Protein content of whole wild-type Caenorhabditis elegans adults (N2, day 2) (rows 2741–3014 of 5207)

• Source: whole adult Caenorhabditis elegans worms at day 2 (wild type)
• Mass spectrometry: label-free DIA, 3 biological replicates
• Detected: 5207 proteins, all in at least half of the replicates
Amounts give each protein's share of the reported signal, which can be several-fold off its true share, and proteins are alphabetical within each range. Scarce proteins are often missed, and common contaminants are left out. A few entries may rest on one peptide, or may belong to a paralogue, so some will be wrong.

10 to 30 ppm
3E324 (WD repeat-containing protein 55); acl-7 (Dihydroxyacetone phosphate acyltransferase); acox-1.2/acox-1.4/acox-1.3/… (Acyl-coenzyme A oxidase acox-1.2); agt-1 (Methylated-DNA--protein-cysteine methyltransferase); aipr-1 (AIP/AIPL N-terminal FKBP-type PPIase domain-containing protein); alh-11 (Aldehyde dehydrogenase domain-containing protein); aman-2 (Alpha-mannosidase); aps-1 (AP complex subunit sigma); arp-11 (Actin-related protein 10); B0205.13 (NADH dehydrogenase [ubiquinone] 1 alpha subcomplex subunit 1); B0310.1 (Uncharacterized protein B0310.1); B0495.5 (Uncharacterized protein B0495.5); B0507.2 (BRO1 domain-containing protein BROX homolog); best-14 (Bestrophin homolog 14); C01G8.1 (Uncharacterized protein); C02C2.6 (TIP41-like protein); C03H5.3 (SRF-dependent transcription regulation-associated protein); C05C8.7 (mannose-6-phosphate isomerase); C08F8.6 (non-specific serine/threonine protein kinase); C16C10.2 (Probable U3 small nucleolar RNA-associated protein 11); C18D11.1 (Uncharacterized protein).
C26B9.5 (Serine protease K12H4.7); C29H12.2 (Sugar phosphate transporter domain-containing protein); C49A9.9 (FHA domain-containing protein); C50F4.1 (CHK kinase-like domain-containing protein); C52G5.2 (THAP4-like heme-binding beta-barrel domain-containing protein); C55A6.4 (DeHydrogenases, Short chain); C55A6.6 (DeHydrogenases, Short chain); cah-3 (Putative carbonic anhydrase 3); ccct-1 (Coiled-coil and C2 domain-containing protein 1-like); CELE_F07F6.8 (Apolipoprotein L3-like); CELE_F08D12.7 (T20D4.11-like domain-containing protein); CELE_F17C8.9 (Aspartate dehydrogenase domain-containing protein); CELE_F29B9.1 (Protein-lysine N-methyltransferase CELE_F29B9.1); CELE_F32A5.8 (DeHydrogenases, Short chain); CELE_F33A8.4 (CTCHY-type domain-containing protein); CELE_F33C8.4 (KIF-binding protein); CELE_F35E12.6 (CUB-like domain-containing protein); CELE_F41D9.2 (DOMON domain-containing protein); CELE_F45F2.10 (ANK_REP_REGION domain-containing protein); CELE_F53B6.4 (Major sperm protein); CELE_F54D5.4 (DUF19 domain-containing protein).
CELE_F54E4.3 (DUF19 domain-containing protein); CELE_F55F10.1 (Midasin); CELE_H06I04.6 (CX domain-containing protein); CELE_K01A2.5 (AB hydrolase-1 domain-containing protein); CELE_K01D12.8 (Cement protein); CELE_K02B12.7 (ADP-ribosylation factor GTPase-activating protein 1); CELE_K03B4.1 (Seryl-tRNA synthetase); CELE_K07A12.1 (Nulp1-pending protein); CELE_K11D12.13 (BPTI/Kunitz inhibitor domain-containing protein); CELE_R04B5.5 (Sorbitol dehydrogenase); CELE_R09F10.8 (DOMON domain-containing protein); CELE_R166.2 (Cleft lip and palate transmembrane protein 1 homolog); CELE_T01D1.3 (BPTI/Kunitz inhibitor domain-containing protein); CELE_T01D3.6 (IgGFc-binding protein-like); CELE_T04B8.5 (Solute carrier family 12 member 9); CELE_T04G9.4 (L-aminoadipate-semialdehyde dehydrogenase-phosphopantetheinyl transferase); CELE_T10G3.3 (Abnormal cell migration protein 18-like fibronectin type I domain-containing protein); CELE_T13H5.8 (Lipid scramblase CLPTM1L); CELE_T16G1.9 (EIF3k); CELE_T20B3.1 (Choline/carnitine acyltransferase domain-containing protein); CELE_T22B7.7 (HotDog ACOT-type domain-containing protein).
CELE_T24G10.2 (DM2 domain-containing protein); CELE_T28D6.7 (START domain-containing protein 10); CELE_Y39A1A.22 (Xenotropic and polytropic retrovirus receptor 1 homolog); CELE_Y39A3CL.4 (TLDc domain-containing protein); CELE_Y39G10AR.9 (WD_REPEATS_REGION domain-containing protein); CELE_Y40B1B.7 (Coiled-coil domain-containing protein 86); CELE_Y47G6A.33 (C6 domain-containing protein); CELE_Y47G6A.9 (DNA-directed RNA polymerase III subunit); CELE_Y48A5A.3 (Ubiquinol-cytochrome-c reductase complex assembly factor 2); CELE_Y49E10.16 (Fungal lipase-type domain-containing protein); CELE_Y51A2D.18 (Major facilitator superfamily (MFS) profile domain-containing protein); CELE_Y51H7C.13 (CC domain-containing protein); CELE_Y54G11A.1 (PKD_channel domain-containing protein); CELE_Y54G11A.7 (Tetratricopeptide repeat protein 38); CELE_Y62E10A.6 (NADPH:adrenodoxin oxidoreductase, mitochondrial); CELE_Y66D12A.10 (MITD1 C-terminal phospholipase D-like domain-containing protein); CELE_Y67H2A.7 (Peptidase M3A/M3B catalytic domain-containing protein); CELE_Y71F9AL.12 (UAE_UbL domain-containing protein); CELE_Y7A9A.1 (Gamma-glutamyltranspeptidase 1); CELE_ZK1098.11 (Protein NATD1); CELE_ZK228.3 (YitH/HolE acetyltransferase (GNAT) domain-containing protein).
CELE_ZK228.4 (N-acetyltransferase domain-containing protein); cht-1 (Probable endochitinase); clec-50 (C-type lectin domain-containing protein); cni-1 (Protein cornichon homolog 1); cogc-5 (Conserved oligomeric Golgi complex subunit 5); col-49 (Cuticle collagen 49); coq-4 (Ubiquinone biosynthesis protein coq-4, mitochondrial); cpf-2 (RRM domain-containing protein); cpt-5 (Choline/carnitine acyltransferase domain-containing protein); crml-1 (CARMIL pleckstrin homology domain-containing protein); crn-3 (Exosome complex component 10 homolog); ctsa-4.2 (Carboxypeptidase); cup-2 (Derlin-1); cyn-16 (Spliceosome-associated protein CWC27 homolog); D1044.1 (Uncharacterized kinase-like protein D1044.1); dbr-1 (Lariat debranching enzyme); ddx-10 (ATP-dependent RNA helicase); ddx-52 (Probable ATP-dependent RNA helicase DDX52); dhcr-24 (Delta(24)-sterol reductase homolog dhcr-24); dhps-1 (Deoxyhypusine synthase); dph-7 (methylated diphthine methylhydrolase).
dpy-26 (Condensin complex subunit dpy-26); drd-5 (Dietary restriction down regulated); dscc-1 (Sister chromatid cohesion protein DCC1); dtmk-1 (Thymidylate kinase); efk-1 (Eukaryotic elongation factor 2 kinase); egal-1 (Egalitarian protein homolog); eif-2bdelta (Translation initiation factor eIF2B subunit delta); eif-2Bgamma (Translation initiation factor eIF2B subunit gamma); eif-2d (SUI1 domain-containing protein); ekl-6 (RTP1_C1 domain-containing protein); elpc-1 (Elongator complex protein 1); emb-30 (Abnormal embryogenesis protein 30); endu-2 (EndoU domain-containing protein); ergo-1 (Piwi-like protein ergo-1); erl-1 (Erlin); exos-1 (Exosome complex component CSL4 homolog); F10C2.4 (DNA polymerase delta catalytic subunit); F10E9.4 (Uncharacterized protein F10E9.4); F10G2.1 (UPF0376 protein F10G2.1); F12F6.7 (Probable DNA polymerase delta small subunit); F32A5.4 (Uncharacterized protein F32A5.4).
F44E2.6 (Probable methionine-R-sulfoxide reductase B); F46B6.12 (UPF0587 protein F46B6.12); F57B9.1 (Putative pyridoxamine 5'-phosphate oxidase); faah-3 (Amidase domain-containing protein); fbl-1 (Fibulin-1); fem-2 (Protein phosphatase fem-2); fitm-2 (Acyl-coenzyme A diphosphatase FITM2); flad-1 (Probable FAD synthase); frm-4 (FERM domain-containing protein); gad-1 (Gastrulation defective protein 1); gck-1 (Germinal center kinase 1); ges-1 (Gut esterase 1); gex-4 (GPN-loop GTPase 3); glb-1 (Globin-like protein); gld-2 (Poly(A) RNA polymerase gld-2); gly-3 (Polypeptide N-acetylgalactosaminyltransferase 3); gly-7 (Probable N-acetylgalactosaminyltransferase 7); gst-28 (glutathione transferase); haf-6 (Mitochondrial potassium channel ATP-binding subunit); henn-1 (Small RNA 2'-O-methyltransferase); herc-1 (HECT domain-containing protein).
hint-1 (Histidine triad nucleotide-binding protein 1); hmp-2 (Beta-catenin-like protein hmp-2); hoe-1 (Zinc phosphodiesterase ELAC protein 2 homolog); hpl-2 (Chromobox protein homolog hpl-2); hpo-35 (PB1 domain-containing protein); hrpc-1 (RRM domain-containing protein); hum-4 (Myosin motor domain-containing protein); imb-2 (Importin N-terminal domain-containing protein); immp-1 (Peptidase S26 domain-containing protein); inx-12 (Innexin-12); inx-16 (Innexin-16); itx-1 (InTestinal NeureXin-like); jhdm-1 (JmjC domain-containing histone demethylation protein 1); kin-36 (Protein kinase domain-containing protein); klc-1 (Kinesin light chain); klp-18 (Kinesin motor domain-containing protein); kola-5 (EGF-like domain-containing protein); lig-1 (DNA ligase 1); lin-5 (Spindle apparatus protein lin-5); lmd-3 (Oxidation resistance protein 1); lsm-3 (U6 snRNA-associated Sm-like protein LSm3).
lst-4 (Sorting nexin lst-4); lys-2 (Lysozyme-like protein 2); M142.8 (Protein-lysine N-methyltransferase M142.8); mdt-18 (Mediator of RNA polymerase II transcription subunit 18); mec-17 (Alpha-tubulin N-acetyltransferase 1); mlc-5 (Myosin-2 essential light chain); mrpl-49 (Large ribosomal subunit protein mL49); msa-1 (Transmembrane protein); msh-2 (DNA mismatch repair proteins mutS family domain-containing protein); msh-6 (DNA mismatch repair protein); ncx-1 (Calx-beta domain-containing protein); ndub-8 (NADH dehydrogenase [ubiquinone] 1 beta subcomplex subunit 8, mitochondrial); ned-8 (Ubiquitin-like protein NEDD8); nfu-1 (NFU1 iron-sulfur cluster scaffold homolog, mitochondrial); noah-1 (NOmpA Homolog (Drosophila nompA: no mechanoreceptor potential A)); noah-2 (PAN domain protein); npp-14 (Nuclear pore complex protein 14); npp-27 (C3HC-type domain-containing protein); nspg-6 (DUF19 domain-containing protein); nssp-60 (UPF0506 domain-containing protein); nstp-4 (UDP-N-acetylglucosamine/UDP-N-acetylgalactosamine transporter nstp-4).
nstp-5 (UDP-galactose transporter); nsy-4 (Clc-like protein); nxt-1 (NTF2-related export protein); ogt-1 (UDP-N-acetylglucosamine--peptide N-acetylglucosaminyltransferase); pafo-1 (RNA polymerase II-associated factor 1 homolog); paxt-1 (Partner of xrn-2 protein 1); pes-4 (K Homology domain-containing protein); pgp-2 (ABC-type xenobiotic transporter); phf-5 (PHD finger-like domain-containing protein 5A); phm-2 (Pharyngeal muscle protein 2); pid-1 (Protein pid-1); pola-1 (DNA polymerase); popl-1 (Ribonucleases P/MRP protein subunit popl-1); ppfr-1 (Serine/threonine-protein phosphatase 4 regulatory subunit 1); ppgn-1 (AAA+ ATPase domain-containing protein); pri-1 (DNA primase small subunit); prp-40 (WW domain-containing protein ZK1098.1); prpf-4 (Serine/threonine-protein kinase PRP4 homolog); R05G6.4 (Nitric oxide synthase-interacting protein homolog); ras-2 (GTP binding protein); rbc-1 (RAVE complex protein Rav1 C-terminal domain-containing protein).
rbm-3.1 (RRM domain-containing protein); rfl-1 (NEDD8-activating enzyme E1 catalytic subunit); rha-2 (Putative ATP-dependent RNA helicase rha-2); rpb-3 (DNA-directed RNA polymerase RpoA/D/Rpb3-type domain-containing protein); rpc-1 (DNA-directed RNA polymerase subunit); sacm-1l (Phosphatidylinositol-3-phosphatase SAC1); sas-5 (Spindle assembly abnormal protein 5); sdz-24 (OB domain-containing protein); sec-31 (WD_REPEATS_REGION domain-containing protein); selt-1.1 (Thioredoxin reductase-like selenoprotein T homolog selt-1.1); set-29 (SET domain-containing protein); sfa-1 (Branchpoint-bridging protein); skr-2 (Skp1-related protein); skr-3 (Skp1-related protein); slmp-1 (FHA domain-containing protein); smk-1 (Serine/threonine-protein phosphatase 4 regulatory subunit 3-like central domain-containing protein); smrd-1 (SWI/SNF-related matrix-associated actin-dependent regulator of chromatin subfamily A containing DEAD/H box 1 homolog); smu-2 (Smu-2 suppressor of mec-8 and unc-52 protein); snfc-5 (SWI/SNF Subunit INI1 DNA binding domain-containing protein); sph-1 (MARVEL domain-containing protein); spon-1 (Spondin-1).
spsp-1 (Expressed conserved protein); src-1 (Tyrosine protein-kinase src-1); srp-2 (Serpin domain-containing protein); sut-2 (Zinc finger CCCH domain-containing protein 14); swd-2.2 (WD_REPEATS_REGION domain-containing protein); swsn-3 (HMG box domain-containing protein); swsn-4 (SWI/SNF chromatin remodeling complex core catalytic subunit swsn-4); syx-4 (Putative syntaxin-4); T16G12.1 (Putative aminopeptidase-2); T27F6.6 (Putative neutral sphingomyelinase); tag-267 (Major sperm protein); tag-322 (Uncharacterized protein); tgt-1 (Queuine tRNA-ribosyltransferase catalytic subunit); thn-2 (Pathogenesis-related protein 5-like); tiar-2 (RRM domain-containing protein); tlk-1 (Serine/threonine-protein kinase tousled-like 1); top-3b (DNA topoisomerase); tpst-1 (Protein-tyrosine sulfotransferase A); tric-1B.1 (Trimeric intracellular cation channel type 1B.1); trip-4 (ASC-1); trpp-5 (Trafficking protein particle complex subunit 5).
ttr-30 (TransThyretin-Related family domain); ttr-8 (Transthyretin-like family protein); tyms-1 (Thymidylate synthase); ubl-5 (Ubiquitin-like protein 5); ugt-16 (UDP-glucuronosyltransferase); ugt-19 (glucuronosyltransferase); ugt-23 (UDP-glucuronosyltransferase); unc-101 (AP-1 complex subunit mu-1-I); unc-33 (Protein unc-33); unc-37 (Transcription factor unc-37); utp-20 (DRIM domain-containing protein); vps-22 (Vacuolar-sorting protein SNF8); vps-26 (Vacuolar protein sorting-associated protein 26); xpg-1 (XPG (Xeroderma Pigmentosum group G) DNA repair gene homolog); Y45G12B.2 (Zinc finger protein-like 1 homolog); Y48A6B.9 (Enoyl-[acyl-carrier-protein] reductase, mitochondrial); Y71F9B.2 (Phosphatidate cytidylyltransferase, mitochondrial); Y73F4A.1 (DOMON domain-containing protein Y73F4A.1); ZC262.2 (Uncharacterized protein ZC262.2); ZC434.4 (Ribosomal RNA-processing protein 7 homolog); zhit-3 (Box C/D snoRNA protein 1).
ZK353.9 (PITH domain-containing protein ZK353.9).